**Serine Rich Adhesion Protein-like (srap-1), Caenorhabditis elegans [G5ECB4]**

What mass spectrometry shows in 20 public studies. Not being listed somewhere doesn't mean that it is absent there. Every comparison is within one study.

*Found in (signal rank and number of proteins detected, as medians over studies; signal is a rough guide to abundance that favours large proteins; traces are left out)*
* young adult  #1100 of 5200 (2 studies, 930 to 1200)
* dauer larva  #890 of 3100 (1 study)
* whole organism  #1600 of 4500 (5 studies, 1500 to 3200)
* whole body  #2000 of 5100 (5 studies, 660 to 3100)
* whole animal  #2400 of 5000 (3 studies, 1800 to 3000)

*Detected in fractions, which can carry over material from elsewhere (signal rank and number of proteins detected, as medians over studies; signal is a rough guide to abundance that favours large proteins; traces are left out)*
* whole-animal lysate, soluble fraction  #390 of 4000 (1 study)

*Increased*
* adult day 10 vs adult day 1 [single whole adult Caenorhabditis elegans worms]: 1.6-fold (n=10)
* adult day 10 vs adult day 5 [single whole adult Caenorhabditis elegans worms]: 1.5-fold (n=10)
* day 5 vs day 1 of adulthood, wild type [whole adult C. elegans worms]: 1.8-fold (n=4)
* day 15 vs day 1 of adulthood, wild type [whole adult C. elegans worms]: 1.9-fold (n=4)
* adult day 12 vs adult day 2, both control RNAi [whole adult Caenorhabditis elegans worms fed E. coli HT115]: 2.9-fold (n=5)
* Pseudomonas aeruginosa PA14 infection vs E. coli OP50 in wild-type worms [whole adult Caenorhabditis elegans wild-type N2 worms]: 5-fold (n=5)
* 200 µg/mL silica nanoparticles vs water mock control [whole 4-day-old adult Caenorhabditis elegans EG1285 unc-47p::GFP GABAergic reporter worms]: 2.6-fold (n=6)

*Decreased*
* L3 larvae (exiting dauer) vs dauer larvae [whole daf-2(e1370) mutant Caenorhabditis elegans larvae]: 32-fold (n=3)